## Candida albicans ARA1, D-arabinose 1-dehydrogenase (NAD(P)(+)) [A0A1D8PI24]

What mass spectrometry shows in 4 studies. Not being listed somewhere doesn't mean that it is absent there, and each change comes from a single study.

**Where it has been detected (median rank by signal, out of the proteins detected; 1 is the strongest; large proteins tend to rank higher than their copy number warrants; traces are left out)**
• cultured cells	rank 1200 of 3600 (3 studies, 440 to 1400)
• bone marrow-derived macrophages (Mus musculus with Candida albicans)	rank 3700 of 9300 (1 study)

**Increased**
• gid5 deletion vs wild type [Candida albicans cells]: 1.9-fold (n=3)
• gid4 deletion vs wild type, before copper stress [Candida albicans cells]: 1.7-fold (n=3)
• gid4 deletion vs wild type, 15 min copper stress [Candida albicans cells]: 1.6-fold (n=3)

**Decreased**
• Spider medium vs YNB minimal medium [Candida albicans SC5314 cells]: 3.3-fold (n=4)